CTHT_0007400 – Uncharacterized protein in Chaetomium thermophilum

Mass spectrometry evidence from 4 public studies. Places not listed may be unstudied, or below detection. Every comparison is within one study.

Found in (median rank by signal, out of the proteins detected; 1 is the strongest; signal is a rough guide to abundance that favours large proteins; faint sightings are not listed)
* mycelium: rank 580 of 3700 (1 study)
* cultured cells: rank 1300 of 5000 (1 study)

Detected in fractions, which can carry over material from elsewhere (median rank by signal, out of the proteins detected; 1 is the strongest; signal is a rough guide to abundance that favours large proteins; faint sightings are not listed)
* cultured cells, high-molecular-weight SEC fractions: rank 580 of 3000 (1 study)

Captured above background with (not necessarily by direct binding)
* SND3-TwinStrep/CCDC47-FLAG pull-down vs wild-type control pull-down, in anti-FLAG pull-downs from Chaetomium thermophilum membranes: quantified only in SND3/CCDC47 IP (n=4)
* SND3-TwinStrep/CCDC47-FLAG pull-down vs wild-type control pull-down, both in the ribosome-pellet fraction, in ribosome-pellet fraction of anti-FLAG pull-downs from Chaetomium thermophilum membranes: quantified only in SND3/CCDC47 pellet (n=4)